## MYO9A (Unconventional myosin-IXa) in Homo sapiens

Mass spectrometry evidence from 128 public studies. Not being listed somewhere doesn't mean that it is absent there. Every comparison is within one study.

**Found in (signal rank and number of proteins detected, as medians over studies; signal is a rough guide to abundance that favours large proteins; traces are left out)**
- A549-ACE2 cells  #750 of 5700 (1 study)
- A549-ACE2 cells (Homo sapiens with Severe acute respiratory syndrome-related coronavirus)  #1200 of 5700 (1 study)
- D283 Med cells  #2200 of 9600 (1 study)
- A549-ACE2 cells (Homo sapiens with Severe acute respiratory syndrome coronavirus 2)  #1700 of 5400 (2 studies, 860 to 2600)
- cultured cancer cells  #2200 of 8300 (1 study)
- KBM-7 cells  #2100 of 7500 (1 study)
- hCMEC/D3 cells  #1400 of 3200 (1 study)
- prefrontal cortex  #2300 of 8500 (1 study)
- meibomian gland carcinoma cells  #1600 of 3800 (1 study)
- fibroblasts (Homo sapiens with Murine respirovirus)  #2300 of 7300 (1 study)
- OCI-Ly1 cells  #2400 of 7900 (1 study)
- testis  #2100 of 5700 (1 study)
- mesenchymal stem cells  #2200 of 6300 (1 study)
- RCC4 cells  #2300 of 6300 (1 study)
- kidney tubular epithelial cells  #3000 of 9200 (1 study)
- THP-1 macrophages  #2000 of 4000 (2 studies, 450 to 3600)
- ovarian tumor  #3200 of 8900 (1 study)
- renal proximal tubular epithelial cells (Homo sapiens with BK polyomavirus)  #3000 of 7500 (1 study)
- renal proximal tubular epithelial cells  #3000 of 7500 (1 study)
- 1BR3-hTERT cells  #3000 of 7400 (1 study)
- 1321N1 cells  #3700 of 11000 (1 study)
- TIG-3 cells  #3000 of 6700 (1 study)
- skull  #2700 of 5100 (1 study)
- RC-K8 cells  #3400 of 7800 (1 study)
- KCNR cells  #3600 of 8700 (1 study)
- iPSC-derived endothelial cells  #3200 of 6700 (1 study)
- thoracic aorta  #3300 of 6800 (1 study)
- white matter  #3300 of 6900 (1 study)
- colon cancer cells  #3200 of 6100 (1 study)
- HUVEC  #3600 of 7700 (2 studies, 3300 to 3900)
- Panc 10.05 cells  #3000 of 5500 (1 study)
- THP-1 macrophages (Homo sapiens with Vaccinia virus)  #3500 of 7200 (1 study)
- HFFF-TERT fibroblasts (Homo sapiens with human cytomegalovirus)  #3200 of 5800 (1 study)
- SCC13 cells  #2800 of 4400 (1 study)
- MAST109 cells  #3900 of 8700 (1 study)
- proximal tubular epithelial cells  #3500 of 6400 (1 study)
- articular chondrocytes  #3700 of 7200 (1 study)
- endothelial colony forming cells  #4000 of 8300 (1 study)
- pelvis  #3300 of 5400 (1 study)
- BT-20 cells  #4000 of 8100 (1 study)
- SH-SY5Y cells  #4400 of 9400 (5 studies, 1800 to 6000)
- T-REx-293 cells  #4300 of 8900 (1 study)
- Mast97 cells  #4300 of 8700 (1 study)
- sperm  #3500 of 5600 (2 studies, 1400 to 5600)
- Flp-In 293 cells  #4100 of 7700 (1 study)
- ARPE-19 cells  #4300 of 8300 (1 study)
- breast tumor  #3200 of 4600 (1 study)
- A549 cells  #4300 of 8200 (5 studies, 3300 to 5800)
- urothelial cells (Homo sapiens with BK polyomavirus)  #4100 of 7500 (1 study)
- HaCaT cells (Homo sapiens with Human alphaherpesvirus 1)  #3900 of 6600 (1 study)
- HaCaT cells  #4300 of 8100 (2 studies, 4200 to 4400)
- vertebra bone marrow  #3600 of 5400 (1 study)
- HFFF-TERT fibroblasts (Homo sapiens with Vaccinia virus)  #4000 of 6900 (2 studies, 3800 to 4200)
- iPSC-derived neurons  #4200 of 7500 (2 studies, 3600 to 4800)
- HFFF-TERT fibroblasts  #4000 of 6900 (2 studies, 3700 to 4300)
- urothelial cells  #4200 of 7500 (1 study)
- SK-MEL-28 cells  #5100 of 11000 (1 study)
- HAP1 cells  #4400 of 8100 (4 studies, 3300 to 5300)
- MCF10A cells  #4500 of 8300 (2 studies, 3900 to 5000)
- vertebra  #3700 of 5700 (1 study)
- kidney  #4000 of 6400 (1 study)
- HEK293T cells  #4500 of 8000 (6 studies, 3400 to 6100)
- induced neurons  #4400 of 7600 (3 studies, 2200 to 5000)
- A549 cells (Homo sapiens with Influenza A virus)  #4800 of 8800 (2 studies, 3700 to 5900)
- dermal fibroblasts  #3900 of 5900 (1 study)
- HCT116 cells  #5300 of 11000 (1 study)
- pelvis bone marrow  #3800 of 5500 (1 study)
- iPSC-derived retinal pigment epithelium  #4400 of 7600 (1 study)
- KM12L4a cells  #3800 of 5600 (1 study)
- HFFF-TERT fibroblasts (Homo sapiens with Human betaherpesvirus 5)  #4500 of 7800 (1 study)
- MDA-MB-231 cells  #5000 of 9400 (1 study)
- cultured breast cell line  #4300 of 6900 (1 study)
- MDA-MB-468 cells  #5400 of 11000 (1 study)
- HEK293 cells  #4700 of 8200 (7 studies, 2600 to 5900)
- AsPC-1 cells  #4300 of 6700 (1 study)
- lentoid bodies  #4900 of 8700 (1 study)
- VCaP cells  #4500 of 7100 (1 study)
- PANC-1 cells  #4900 of 8400 (1 study)
- iPSC-derived neuronal cells  #4800 of 7600 (1 study)
- kidney tubulointerstitium  #4600 of 6800 (1 study)
- CD34+ hematopoietic stem/progenitor cells  #4700 of 7000 (1 study)
- iPSC-derived astrocytes (Homo sapiens with JC polyomavirus)  #4900 of 7600 (1 study)
- foreskin fibroblasts  #4900 of 7200 (1 study)
- NALM-6 cells  #5200 of 8100 (1 study)
- LS180 cells  #6100 of 11000 (1 study)
- valve interstitial cells  #5100 of 7600 (1 study)
- Ewing sarcoma cells  #5000 of 7300 (1 study)
- induced pluripotent stem cells  #5300 of 8000 (4 studies, 3900 to 6400)
- HEK293 Flp-In cells  #5500 of 8400 (1 study)
- NCI-H929 cells  #5500 of 8500 (1 study)
- embryonic stem cells  #5900 of 9200 (2 studies, 5600 to 6200)
- JJN-3 cells  #5800 of 8400 (1 study)
- trophectoderm-like cells  #5900 of 8600 (1 study)
- embryoid bodies  #6600 of 9500 (1 study)

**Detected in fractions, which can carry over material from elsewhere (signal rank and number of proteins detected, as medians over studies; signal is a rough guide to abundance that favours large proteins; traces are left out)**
- T47D cells, mitochondria  #230 of 2100 (1 study)
- MDA-MB-231 cells, mitochondria  #310 of 2100 (1 study)
- angular gyrus, sarkosyl-insoluble fraction  #1400 of 7500 (1 study)

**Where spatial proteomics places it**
- cytosol  NCI-H1568 cells, NCI-H2009 cells
- cytosol, including cytoskeleton  HCC827 cells, NCI-H322 cells
- nucleus (UniProt gives membrane and cytoplasm)  HEK293 cells

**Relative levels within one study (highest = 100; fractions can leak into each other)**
- HCC1569 cells 100, SK-BR-3 cells 49, MCF7 cells 46, LCC2 cells 41, down to HCC1187 cells 23
- Panc 10.05 cells 100, AsPC-1 cells 51, MIA PaCa-2 cells 40, PANC-1 cells 7, down to SW1990 cells 5
- T47D cells mitochondria 100, MDA-MB-231 cells mitochondria 84, MCF-12F cells mitochondria 18

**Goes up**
- human A375 melanoma cells | gemcitabine (20 nM, 24 h) vs untreated | 1.6× (n=3)
- induced hepatocytes differentiated from human iPSCs in culture vs human induced pluripotent stem cells | induced hepatocytes vs iPSCs, both control | quantified only in iHep control (n=5)
- H9 human embryonic stem cells differentiating into induced neurons by NGN2 induction | day 4 vs day 0 of neuronal differentiation | 1.3× (n=2)
- H9 human embryonic stem cells differentiating into induced neurons by NGN2 induction | day 6 vs day 0 of neuronal differentiation | 1.5× (n=2)
- H9 human embryonic stem cells differentiating into induced neurons by NGN2 induction | day 8 vs day 0 of neuronal differentiation | 1.7× (n=2)
- H9 human embryonic stem cells differentiating into induced neurons by NGN2 induction | day 10 vs day 0 of neuronal differentiation | 1.9× (n=2)
- H9 human embryonic stem cells differentiating into induced neurons by NGN2 induction | day 12 vs day 0 of neuronal differentiation | 2× (n=2)
- human iPSC-derived cells carrying doxycycline-inducible NGN2, cultured feeder-free | day 7 of neuronal induction vs undifferentiated iPSCs | 4.7× (n=3)
- human iPSC-derived cells carrying doxycycline-inducible NGN2, cultured feeder-free | day 14 of neuronal induction vs undifferentiated iPSCs | 4.7× (n=3)
- human iPSC-derived cardiomyocytes | day 60 vs day 5 of maturation, cTnC D65A mutant | 4.1× (n=3)
- human NGN3-inducible iPSC-derived neurons (NGN3m line) differentiated in culture | day 5 vs day 3 of doxycycline-induced NGN3 differentiation | quantified only in Day 5 (n=3)
- human Ff-I01 iPSCs differentiated into hepatocyte-like cells in 2D culture | day 9 of differentiation vs day 0 iPSCs | 1.8× (n=3)
- human Ff-I01 iPSCs differentiated into hepatocyte-like cells in 2D culture | day 11 of differentiation vs day 0 iPSCs | 3.1× (n=3)
- human Ff-I01 iPSCs differentiated into hepatocyte-like cells in 2D culture | day 13 of differentiation vs day 0 iPSCs | 2.7× (n=3)
- human Ff-I01 iPSCs differentiated into hepatocyte-like cells in 2D culture | day 21 of differentiation vs day 0 iPSCs | 1.9× (n=3)
- human KM-12 colorectal cancer cells | 100 nM CG-428 (2 h) vs DMSO | 1.6× (n=3)
- human ReNcell neural stem cells differentiated into neurons | day 18 vs day 0 of neuronal induction, 2D culture | 1.4× (n=2)
- human SU-DHL-6 diffuse large B cell lymphoma cells | EZH2 inhibitor vs DMSO | 1.7× (n=4)
- intact dorsal forebrain-enriched telencephalic organoids grown from human H9 embryonic stem cells | day 60 vs day 40 | 1.3× (n=3)
- PMA-differentiated human THP-1 macrophages | MVA infection (12 h) vs mock-infected (12 h) | 2× (n=2)

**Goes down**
- surgically resected breast tissue from patients with triple-negative breast cancer | triple-negative breast tumor vs matched adjacent non-tumor tissue | 3.1× (n=9)
- human HEK293T cells | NDUFS2 knockout vs wild type | 1.5× (n=3)
- human HEK293T cells | MG132 vs DMSO in cysteine-free medium | 2.1× (n=4)
- proliferative early-passage human IMR90 lung fibroblasts | DMAG-17 (3 days) vs untreated | 2.2× (n=3)
- human induced pluripotent stem cells 201B7 vs human dermal fibroblasts HDF1388 in culture | iPSC 201B7 vs parental dermal fibroblasts | 4.4× (n=3)
- human MCF7 breast cancer cells | long-term estrogen-deprived (LTED) vs parental, both serum-starved and unstimulated | 1.9× (n=3)
- tissue-engineered human veins | reconditioning with whole blood vs decellularized | 1.4× (n=15)

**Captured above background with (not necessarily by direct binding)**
- anti-FLAG pull-downs from human 293GP cells | FLAG-RSK3 pull-down vs empty FLAG vector pull-down | quantified only in FLAG-RSK3 (n=3)
- pull-downs from the nuclear fraction of DSP-crosslinked human HEK293-F cells | anti-CCT3 IP vs mock IgG IP, nuclear fraction | quantified only in nucleus CCT3 (n=4)
- anti-GFP pull-downs from human MDA-MB-231 breast cancer cells stably expressing GFP or GFP-PRICKLE1 | GFP-PRICKLE1 pull-down vs GFP alone | quantified only in GFP-PRICKLE1 (n=2)
- streptavidin pull-downs of biotinylated proteins from human MRC-5/hTERT lung fibroblasts expressing TurboID fusions | TYK2-TurboID vs TurboID-GFP-NES, no IFN-α2 | quantified only in TYK2 0 min (n=3)
- streptavidin pull-downs of biotinylated proteins from human MRC-5/hTERT lung fibroblasts expressing TurboID fusions | TYK2-TurboID vs TurboID-GFP-NES, both with IFN-α2 for 20 min | quantified only in TYK2 20 min (n=3)
- anti-HA pull-downs from human SH-SY5Y cells stably expressing HA-FLAG-tagged proteins | HA-FLAG-CCNF pull-down vs HA-FLAG-TBC1D7 pull-down | quantified only in CCNF bait (n=3)

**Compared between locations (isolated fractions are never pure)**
- Homo sapiens CD4+ T cells | nucleus vs cytosol, resting cells | 1.4× lower (n=3)
- Homo sapiens CD4+ T cells | membrane/organelle fraction vs cytosol, resting cells | 1.6× lower (n=3)
- human neural stem cells | nucleus vs whole cell input | 1.5× lower (n=4)
- Homo sapiens | skull vs vertebra | 1.7× higher (n=15)

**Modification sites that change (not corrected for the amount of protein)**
- S1223 phosphorylation (B2RTY4): human BL-2 Burkitt lymphoma cells | 30 min anti-IgM stimulation vs unstimulated, both with DMSO solvent | 1.7× lower (n=2)
- S1223 phosphorylation (B2RTY4): human RPE1 epithelial cells | DYRK1B-SFB overexpression (doxycycline, 36 h) vs DYRK1B control line | 1.5× lower (n=2)
- S1230 phosphorylation (B2RTY4): human ML-1 cells | 10% serum (10 min) vs untreated | 5.5× lower (n=4)
- S1230 phosphorylation (B2RTY4): human pancreatic ductal adenocarcinoma cells | copanlisib (24 h) vs vehicle control (24 h) | 2.7× lower (n=3)
- S1230 phosphorylation (B2RTY4): human pancreatic ductal adenocarcinoma cells | copanlisib plus subasumstat (24 h) vs vehicle control (24 h) | 2.7× lower (n=3)
- S1240 phosphorylation (B2RTY4): human cardiac myocytes (HCM) in culture | 10% serum (10 min) vs untreated | 15× higher (n=4)
- S1240 phosphorylation (B2RTY4): human DLD-1 cells | 10% serum (10 min) vs untreated | 20× higher (n=4)
- S1240 phosphorylation (B2RTY4): human ML-1 cells | 10% serum (10 min) vs untreated | 63× higher (n=4)
- S1299 phosphorylation (B2RTY4): human NCI-H358 lung cancer cells | MRTX1257 (72 h) vs DMSO | 1.4× higher (n=4)
- S1299 phosphorylation (B2RTY4): human retinal pigment epithelial cells | USP7 inhibitor (2 h) vs untreated | 1.3× higher (n=3)
- S1299 phosphorylation (B2RTY4): human retinal pigment epithelial cells | USP7 inhibitor (4 h) vs untreated | 1.3× higher (n=2)
- S1299 phosphorylation (B2RTY4): human RPE-1 retinal pigment epithelial cells | kinase-dead DYRK1A(K188R)-SFB vs wild-type DYRK1A-SFB overexpression | 1.4× lower (n=4)
- S1299 phosphorylation (B2RTY4): human pluripotent stem cells differentiating into cerebral organoids | 8 days vs 0 min of differentiation | 1.4× higher (n=4)
- S1301 phosphorylation (B2RTY4): human RPE1 epithelial cells | DYRK1B-SFB overexpression (doxycycline, 36 h) vs DYRK1B control line | 1.7× higher (n=2)
- S1307 phosphorylation (B2RTY4): human ML-1 cells | 10% serum (10 min) vs untreated | 8.4× lower (n=4)
- S1317 phosphorylation (B2RTY4): human cardiac myocytes (HCM) in culture | 10% serum (10 min) vs untreated | 1.7× higher (n=4)
- S1317 phosphorylation (B2RTY4): human DLD-1 cells | 10% serum (10 min) vs untreated | 2.5× higher (n=4)
- S1317 phosphorylation (B2RTY4): human ML-1 cells | 10% serum (10 min) vs untreated | 2.2× higher (n=4)
- S1358 phosphorylation (B2RTY4): human DLD-1 cells | 10% serum (10 min) vs untreated | 2.4× lower (n=4)
- S1416 phosphorylation (B2RTY4): human PANC-1 pancreatic carcinoma cells | vvDD-IL2 vaccinia virus infection vs mock | 1.7× lower (n=4)
- S1559 phosphorylation (B2RTY4): human cardiac myocytes (HCM) in culture | 10% serum (10 min) vs untreated | 5.2× higher (n=4)
- S1610 phosphorylation (B2RTY4): human BL-2 Burkitt lymphoma cells | 30 min anti-IgM stimulation vs unstimulated, both with DMSO solvent | 2.2× lower (n=2)
- S1733 phosphorylation (B2RTY4): human BL-2 Burkitt lymphoma cells | 30 min anti-IgM stimulation vs unstimulated, both with DMSO solvent | 1.5× lower (n=2)
- S1733 phosphorylation (B2RTY4): human PANC-1 pancreatic carcinoma cells | vvDD-IL2 vaccinia virus infection vs mock | 1.3× lower (n=4)
- S1747 phosphorylation (B2RTY4): human cardiac myocytes (HCM) in culture | 10% serum (10 min) vs untreated | 27× higher (n=4)
- S1747 phosphorylation (B2RTY4): human ML-1 cells | 10% serum (10 min) vs untreated | 22× higher (n=4)
- S2294 phosphorylation (B2RTY4): human BT-474 cells | 10% serum (10 min) vs untreated | 4.1× higher (n=4)
- S2294 phosphorylation (B2RTY4): human cardiac myocytes (HCM) in culture | 10% serum (10 min) vs untreated | 2× higher (n=4)
- S2294 phosphorylation (B2RTY4): human DLD-1 cells | 10% serum (10 min) vs untreated | 2.8× higher (n=4)
- S2294 phosphorylation (B2RTY4): human ML-1 cells | 10% serum (10 min) vs untreated | 1.7× higher (n=4)
- S2294 phosphorylation (B2RTY4): human RPE1 epithelial cells | DYRK1B-SFB overexpression (doxycycline, 36 h) vs DYRK1B control line | 1.4× lower (n=2)
- S2425 phosphorylation (B2RTY4): human BT-474 cells | 10% serum (10 min) vs untreated | 2.2× lower (n=4)
- S2425 phosphorylation (B2RTY4): human cardiac myocytes (HCM) in culture | 10% serum (10 min) vs untreated | 3.5× lower (n=4)
- S2425 phosphorylation (B2RTY4): human DLD-1 cells | 10% serum (10 min) vs untreated | 3.1× lower (n=4)
- S2425 phosphorylation (B2RTY4): human HaCaT cells | 10% serum (10 min) vs untreated | 2.9× lower (n=4)
- S2425 phosphorylation (B2RTY4): human ML-1 cells | 10% serum (10 min) vs untreated | 3.2× lower (n=4)
- S2464 phosphorylation (B2RTY4): human BT-474 cells | 10% serum (10 min) vs untreated | 8× lower (n=4)
- S2464 phosphorylation (B2RTY4): human DLD-1 cells | 10% serum (10 min) vs untreated | 3.5× lower (n=4)
- S2464 phosphorylation (B2RTY4): human ML-1 cells | 10% serum (10 min) vs untreated | 3.3× lower (n=4)
- S2464 phosphorylation (B2RTY4): human RPE1 epithelial cells | DYRK1B-SFB overexpression (doxycycline, 36 h) vs DYRK1B control line | 1.6× lower (n=2)
- S2522 phosphorylation (B2RTY4): human PANC-1 pancreatic carcinoma cells | vvDD-IL2 vaccinia virus infection vs mock | 1.3× higher (n=4)
- S743 phosphorylation (B2RTY4): human cardiac myocytes (HCM) in culture | 10% serum (10 min) vs untreated | 1.8× lower (n=4)
- S812 phosphorylation (B2RTY4): human ML-1 cells | 10% serum (10 min) vs untreated | 3.8× higher (n=4)
- S813 phosphorylation (B2RTY4): human BL-2 Burkitt lymphoma cells | 30 min anti-IgM stimulation vs unstimulated, both with DMSO solvent | 1.8× higher (n=2)
- S813 phosphorylation (B2RTY4): human DLD-1 cells | 10% serum (10 min) vs untreated | 11× higher (n=4)
- Y1804 phosphorylation (B2RTY4): human BT-474 cells | 10% serum (10 min) vs untreated | 1.7× higher (n=4)
- Y1804 phosphorylation (B2RTY4): human HaCaT cells | 10% serum (10 min) vs untreated | 3.5× higher (n=4)
- Y2454 phosphotyrosine (B2RTY4): human TMD8 lymphoma cells expressing BTK | pirtobrutinib vs DMSO in BTK L528W cells | 2.5× lower (n=3)